# MTFR1 – Mitochondrial fission regulator 1 in Homo sapiens [Q15390]

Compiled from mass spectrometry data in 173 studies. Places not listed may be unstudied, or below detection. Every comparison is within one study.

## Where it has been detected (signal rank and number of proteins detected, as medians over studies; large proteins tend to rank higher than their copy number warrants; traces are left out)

* soleus muscle  rank 530 of 5800 (1 study)
* enteroids  rank 1300 of 6300 (1 study)
* pluripotent stem cells  rank 1900 of 5600 (1 study)
* PANC-1 cells  rank 3200 of 7800 (3 studies, 2400 to 4500)
* Flp-In 293 cells  rank 3200 of 7700 (1 study)
* JJN-3 cells  rank 3400 of 8400 (1 study)
* N/TERT-1 keratinocytes  rank 3100 of 6900 (1 study)
* HAP1 cells  rank 3200 of 7400 (6 studies, 2500 to 4300)
* Kasumi-1 cells  rank 2100 of 3000 (1 study)
* NCI-H929 cells  rank 3700 of 8500 (1 study)
* LP-1 cells  rank 3700 of 8100 (1 study)
* 22Rv1 cells  rank 3300 of 6100 (2 studies, 1700 to 4900)
* QBI-293 cells  rank 3600 of 7000 (1 study)
* prostate cancer organoids  rank 3600 of 7100 (1 study)
* breast tumor  rank 3000 of 4600 (1 study)
* HMC3 cells  rank 3900 of 8100 (2 studies, 3600 to 4300)
* A-498 cells  rank 3800 of 7400 (1 study)
* GP2d cells  rank 3600 of 6700 (1 study)
* OVCAR-8 cells  rank 3500 of 6300 (2 studies, 3000 to 4100)
* mesenchymal stem cells  rank 3700 of 6800 (1 study)
* T-REx-293 cells  rank 4200 of 8900 (1 study)
* BT-20 cells  rank 4000 of 8100 (1 study)
* BE(2)-C cells  rank 3900 of 7400 (1 study)
* A549 cells (Homo sapiens with Influenza A virus)  rank 4300 of 8800 (2 studies, 3000 to 5700)
* fibroblasts  rank 4000 of 7600 (1 study)
* MEL202 R625G-DEG cells  rank 4100 of 7900 (1 study)
* MCF7 and T47D cells  rank 4200 of 7400 (1 study)
* jejunal enterocytes  rank 3900 of 6200 (1 study)
* MCF7 cells  rank 4400 of 8000 (7 studies, 3500 to 5400)
* LNCaP cells  rank 4400 of 7800 (2 studies, 4300 to 4400)
* SU.86.86 cells  rank 4500 of 7900 (1 study)
* PC-3 cells  rank 4400 of 7700 (2 studies, 2700 to 6100)
* TT cells  rank 4500 of 8100 (1 study)
* H460 cells  rank 4100 of 6500 (1 study)
* RKO cells  rank 4300 of 7200 (2 studies, 3500 to 5000)
* GSC456 glioblastoma stem cells  rank 4200 of 7000 (1 study)
* HEK293 Flp-In cells  rank 4600 of 8400 (1 study)
* KYSE-270 cells  rank 4600 of 8300 (1 study)
* Huh7 cells  rank 4500 of 7900 (6 studies, 760 to 4900)
* Hs 578T cells  rank 3900 of 5800 (1 study)
* A431 cells  rank 4600 of 8000 (2 studies, 4000 to 5200)
* A549 cells  rank 4500 of 7700 (12 studies, middle half 4100 to 5100)
* NCI-H660 cells  rank 5000 of 9500 (1 study)
* A549 cells (Homo sapiens with Simian adenovirus Y25 with Severe acute respiratory syndrome coronavirus 2)  rank 4200 of 6400 (1 study)
* A549-hACE2 cells  rank 4300 of 6700 (1 study)
* A549-ACE2 cells  rank 4100 of 6300 (1 study)
* LPS141 cells  rank 4700 of 8200 (1 study)
* HEK293 cells  rank 4800 of 8200 (10 studies, middle half 4000 to 5400)
* SUM159PT cells  rank 4400 of 6800 (2 studies, 4300 to 4500)
* A549-hACE2 cells (Homo sapiens with Severe acute respiratory syndrome coronavirus 2)  rank 4300 of 6700 (1 study)
* K562 cells  rank 4800 of 8200 (4 studies, 4700 to 5500)
* SK-MEL-147 cells  rank 4700 of 8000 (1 study)
* cultured breast cell line  rank 4500 of 6900 (1 study)
* SW480 cells  rank 4700 of 7500 (4 studies, 3400 to 6300)
* intestinal organoid monolayers  rank 4300 of 6300 (1 study)
* A549-ACE2 cells (Homo sapiens with Severe acute respiratory syndrome coronavirus 2)  rank 4300 of 6300 (1 study)
* HepG2 cells  rank 4900 of 8000 (6 studies, 3300 to 5700)
* OCI-Ly1 cells  rank 4900 of 7900 (1 study)
* HEK293T cells  rank 4900 of 8000 (10 studies, middle half 4400 to 5500)
* Huh7 cells (Homo sapiens with Severe acute respiratory syndrome coronavirus 2)  rank 4800 of 7600 (1 study)
* SW620 cells  rank 4600 of 7200 (1 study)
* HT-29 cells  rank 4500 of 6800 (1 study)
* A375 cells  rank 4900 of 8000 (4 studies, 3800 to 5900)
* induced pluripotent stem cells  rank 4900 of 7800 (4 studies, 4000 to 5200)
* intestinal organoid monolayers (Homo sapiens with microbial community)  rank 4400 of 6300 (1 study)
* SK-MEL-28 cells  rank 5700 of 11000 (1 study)
* RC-K8 cells  rank 4900 of 7800 (1 study)
* MIA PaCa-2 cells  rank 4800 of 7400 (2 studies, 3700 to 5900)
* prostate cancer cells  rank 5500 of 9600 (1 study)
* HCT116 cells  rank 5200 of 8700 (5 studies, 3600 to 5900)
* KM12SM cells  rank 4600 of 6700 (1 study)
* NB1 cells  rank 5200 of 8300 (2 studies, 3800 to 6600)
* T-ALL cells  rank 4900 of 7500 (1 study)
* NCI-H1975 cells  rank 5100 of 7900 (1 study)
* 293T cells (Homo sapiens with Severe acute respiratory syndrome coronavirus 2)  rank 5000 of 7600 (1 study)
* HaCaT cells  rank 5300 of 8400 (1 study)
* D283 Med cells  rank 5700 of 9600 (1 study)
* Flp-In T-REx 293 cells  rank 5300 of 8300 (1 study)
* 293T cells  rank 5100 of 7600 (1 study)
* LS180 cells  rank 6100 of 11000 (1 study)
* SW1463 cells  rank 5500 of 8600 (1 study)
* embryonic stem cells  rank 5500 of 8400 (2 studies, 4300 to 6600)
* NALM-6 cells  rank 5400 of 8100 (1 study)
* gastric cancer cell lines  rank 5200 of 7500 (1 study)
* iPSC-derived cardiomyocytes  rank 6400 of 11000 (1 study)
* HT-1080 cells  rank 5600 of 8200 (1 study)
* SK-MEL-2 cells  rank 5600 of 8000 (1 study)
* OPM-2 cells  rank 5700 of 8100 (1 study)
* glioma stem cells  rank 5800 of 8500 (2 studies, 4900 to 6800)
* embryoid bodies  rank 6200 of 9500 (1 study)
* trophectoderm-like cells  rank 5900 of 8600 (1 study)
* 1321N1 cells  rank 6800 of 11000 (1 study)
* MDA-MB-468 cells  rank 7000 of 11000 (1 study)
* colorectal tumor  rank 6800 of 10000 (1 study)

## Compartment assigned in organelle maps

* mitochondrion  NCI-H1568 cells, NCI-H1975 cells, NCI-H2009 cells, NCI-H727 cells, Flp-In 293 cells, liver, HEK293 cells, A549 cells
* mitochondrial membrane  HCC827 cells, MCF7 cells, NCI-H322 cells, U251 cells

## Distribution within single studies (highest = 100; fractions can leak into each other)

* autonomic ganglia cancer cell lines 100, upper aerodigestive tract cancer cell lines 95, pancreas cancer cell lines 89, bone cancer cell lines 86, down to central nervous system cancer cell lines 43
* HCC1569 cells 100, LCC2 cells 66, HCC1954 cells 64, BT-549 cells 64, down to HCC1187 cells 37
* T47D cells 100, MCF7 cells 80, HCC1419 cells 74, HCC38 cells 72, down to CAL-51 cells 42
* CCRF-HSB-2 cells 100, 697 cells 63, MOLT-3 cells 59, A3 cells 56, down to NALL-1 cells 30
* CAL-33 cells 100, HEK293T cells 38, Jurkat cells 27, SK-N-AS cells 24
* MCF7 cells 100, LPS141 cells 71, SK-MEL-147 cells 65, NCI-H1975 cells 57, down to Jurkat cells 27
* PANC-1 cells 100, MIA PaCa-2 cells 65, HPAC cells 43, AsPC-1 cells 26, down to SW1990 cells 12

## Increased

* dBET6-resistant vs parental — human A1847 ovarian cancer cells — 1.9× (n=4)
* thalidomide-degrader-resistant vs parental — human A1847 ovarian cancer cells — 2× (n=4)
* TGS1 knockdown vs control shRNA — human acute myeloid leukaemia cells — 1.5× (n=3)
* IMT1 (96 h) vs untreated — cultured human cancer cells — 1.4× (n=5)
* day 11 of differentiation vs day 0 iPSCs — human Ff-I01 iPSCs differentiated into hepatocyte-like cells in 2D culture — 1.5× (n=3)
* day 13 of differentiation vs day 0 iPSCs — human Ff-I01 iPSCs differentiated into hepatocyte-like cells in 2D culture — 2.5× (n=3)
* day 17 of differentiation vs day 0 iPSCs — human Ff-I01 iPSCs differentiated into hepatocyte-like cells in 2D culture — 4.4× (n=2)
* day 21 of differentiation vs day 0 iPSCs — human Ff-I01 iPSCs differentiated into hepatocyte-like cells in 2D culture — 2.6× (n=3)
* hydroxychloroquine vs water control — human MIA PaCa-2 pancreatic cancer cells — quantified only in HCQ (n=3)
* day 120 vs day 40 in hSYN1::dTomato+ neurons — hSYN1::dTomato-positive cells FACS-sorted from telencephalic organoids grown from human H9 dual reporter stem cells — 1.7× (n=3)
* 500 nM brequinar (7 days) vs DMSO — human PaTu-8902 pancreatic cancer cells — 1.4× (n=3)
* 5 uM brequinar (7 days) vs DMSO — human PaTu-8902 pancreatic cancer cells — 1.3× (n=3)
* MPP8 knockout vs non-targeting control — human SK-N-BE2 neuroblastoma cells expressing Cas9 — quantified only in MPP8 knockout (n=3)

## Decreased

* influenza A virus infection (18 h) vs mock — human A549 cells — 1.8× (n=3)
* BI03058451 (1 µM, 24 h) vs DMSO — human HEK293 cells — 1.4× (n=3)
* cycloheximide (100 µg/ml, 24 h) vs DMSO — human HEK293 cells — 1.3× (n=3)
* CC-885 (1 µM, 24 h) vs DMSO — human HEK293 cells — 1.3× (n=3)
* ATP5F1B knockout vs wild type — human HEK293 cells — 1.6× (n=3)
* replicative senescent vs proliferative, both ATP-supplemented — NP-40-insoluble fraction of human IMR90 lung fibroblasts — 2.2× (n=4)
* Ngn2-induced neurons (18 days) vs hiPSCs — human hiPSC-derived Ngn2-induced neurons vs human hiPSCs — 10× (n=2)
* day 7 of neuronal induction vs undifferentiated iPSCs — human iPSC-derived cells carrying doxycycline-inducible NGN2, cultured feeder-free — quantified only in iPSC (n=3)
* day 7 of neuronal differentiation vs undifferentiated iPSCs — human KOLF2.1J iPSCs differentiated into neurons in culture — 1.8× (n=5)
* day 10 of neuronal differentiation vs undifferentiated iPSCs — human KOLF2.1J iPSCs differentiated into neurons in culture — 2× (n=5)
* chronic BRAF-inhibitor resistant vs parental, both DMSO-treated — human K029A melanoma cells — 1.5× (n=3)
* differentiation day 1 (24 h) vs proliferating myoblasts (day -1) — immortalized human KM155C25 skeletal muscle satellite cells — 1.4× (n=3)
* differentiation day 3 (72 h) vs proliferating myoblasts (day -1) — immortalized human KM155C25 skeletal muscle satellite cells — 1.6× (n=3)
* differentiation day 4 (96 h) vs proliferating myoblasts (day -1) — immortalized human KM155C25 skeletal muscle satellite cells — 1.8× (n=3)
* day 15 of differentiation vs day 0, wild type — human LUHMES cells differentiated towards neurons in culture — quantified only in WT day 0 (n=3)
* palbociclib (7 days) vs DMSO, in serum-containing medium — human MDA-MB-231 breast cancer cells — 1.3× (n=2)
* JPH203 vs untreated — human MIA PaCa-2 pancreatic cancer cells — 1.9× (n=3)
* RMC-7977 (168 h) vs DMSO — human PANC-1 pancreatic cancer cells — 1.5× (n=3)
* hypoxia (1% O2, 24 h) vs normoxia (20% O2, 24 h) — primary proximal tubular epithelial cells cultured from human kidney — 1.4× (n=3)
* day 3 vs day 0 of neuronal induction, 2D culture — human ReNcell neural stem cells differentiated into neurons — 2× (n=2)
* day 8 vs day 0 of neuronal induction, 2D culture — human ReNcell neural stem cells differentiated into neurons — 2.1× (n=2)
* day 18 vs day 0 of neuronal induction, 2D culture — human ReNcell neural stem cells differentiated into neurons — 1.5× (n=2)
* day 3 vs day 0 of neuronal induction, 3D culture — human ReNcell neural stem cells differentiated into neurons — 1.5× (n=2); this study has 2 more such comparisons
* 12 h after enzymatic dissociation vs undissociated monolayer — human induced pluripotent stem cell-derived retinal pigment epithelium monolayers — 1.3× (n=3)
* enlarged cells vs contact-inhibited cells, both in palbociclib for 6 days — human RPE1 cells arrested in G1 with palbociclib — 2× (n=3)
* differentiated vs undifferentiated, wild type — human SH-SY5Y neuroblastoma cells — quantified only in Undiff WT (n=3)
* MVA infection (12 h) vs mock-infected (12 h) — PMA-differentiated human THP-1 macrophages — 1.3× (n=2)
* H2O2 (60 min) vs untreated — chromatin fraction of human U2OS cells — 3.2× (n=4)

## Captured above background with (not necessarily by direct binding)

* HA-SARS-CoV ORF9b pull-down vs control pull-down — anti-HA pull-downs from human A549 cells expressing HA-tagged viral proteins — 2.4× (n=4)
* FLAG-DICER pull-down vs empty vector pull-down, both with control siRNA — anti-FLAG pull-downs from human cultured cells — quantified only in DICER siCTRL (n=3)
* GTPBP8-BirA* vs mitochondrial targeting sequence-BirA* control — streptavidin pull-downs of biotinylated proteins from mitochondria of human HEK293 Flp-In T-REx cells expressing BirA* fusions — 5.3× (n=3)
* GTPBP8 S124A-BirA* vs mitochondrial targeting sequence-BirA* control — streptavidin pull-downs of biotinylated proteins from mitochondria of human HEK293 Flp-In T-REx cells expressing BirA* fusions — 7.5× (n=3)
* FLAG-TOM20 pull-down vs control pull-down — anti-FLAG pull-downs of mitochondria from human HEK293 Flp-In T-REx cells — 3.4× (n=4)
* TOMM22-FLAG pull-down vs empty vector pull-down, both after tBu-PhoX crosslinking — anti-FLAG pull-downs from mitochondria of human HEK293T cells — quantified only in TOMM22-FLAG crosslinked (n=5)
* AFG3L2 E408Q-His pull-down vs cells without His-tagged bait — anti-His pull-downs from human HEK293T Flp-In T-REx cells after DSP cross-linking and digitonin lysis — 2.8× (n=4)
* APEX2-ULK1-K46I vs APEX2 alone, both tethered to mitochondria — APEX2 proximity-labelling streptavidin pull-downs from human U2OS Flp-In T-REx cells expressing mitochondria-anchored FRB-FIS1 — 3.4× (n=3)

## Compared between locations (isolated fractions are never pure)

* nucleus vs cytosol, resting cells — Homo sapiens CD4+ T cells — 2.8× higher (n=3)
* HepG2 cells vs PH5CH hepatocytes — Homo sapiens — 1.6× lower (n=3)
* PC3 vs 22RV1 cells, both vehicle controls in full medium — Homo sapiens — 2× lower (n=2)
* RKO cells vs iPSCs — Homo sapiens — 1.6× higher (n=3)

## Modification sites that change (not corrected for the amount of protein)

* S119 phosphorylation (Q15390): cisplatin for 24 h vs untreated, V5-CT45 cells — human OVCAR5 ovarian cancer cells — 3.2× lower (n=4)
* S119 phosphorylation (Q15390): okadaic acid vs untreated — human retinal pigment epithelial cells — 1.3× higher (n=3)
* S119 phosphorylation (Q15390): 2 µM rosiglitazone vs solvent control — differentiated human SGBS adipocytes at day 12 — 3.4× higher (n=4)
* S290 phosphorylation (Q15390): 30 min anti-IgM stimulation vs unstimulated, both with DMSO solvent — human BL-2 Burkitt lymphoma cells — 1.5× lower (n=2)
* S290 phosphorylation (Q15390): brigatinib (2.5 µM, 1 h) vs untreated — human OVCAR-8 ovarian cancer cells — 1.8× lower (n=3)
* S290 phosphorylation (Q15390): brigatinib (2.5 µM, 24 h) vs untreated — human OVCAR-8 ovarian cancer cells — 2.4× lower (n=3)
* S290 phosphorylation (Q15390): vvDD-IL2 vaccinia virus infection vs mock — human PANC-1 pancreatic carcinoma cells — 1.6× lower (n=4)
* S290 phosphorylation (Q15390): copanlisib (24 h) vs vehicle control (24 h) — human pancreatic ductal adenocarcinoma cells — 2.8× lower (n=3)
* S290 phosphorylation (Q15390): copanlisib plus subasumstat (24 h) vs vehicle control (24 h) — human pancreatic ductal adenocarcinoma cells — 2.5× lower (n=3)
* S290 phosphorylation (Q15390): 10 µM ALGERNON (72 h) vs untreated — human U251 glioblastoma cells — 1.6× higher (n=4)
* S331 phosphorylation (Q15390): vvDD-IL2 vaccinia virus infection vs mock — human PANC-1 pancreatic carcinoma cells — 1.3× higher (n=4)
* T132 phosphorylation (Q15390): 10% serum (10 min) vs untreated — human cardiac myocytes (HCM) in culture — 69× higher (n=4)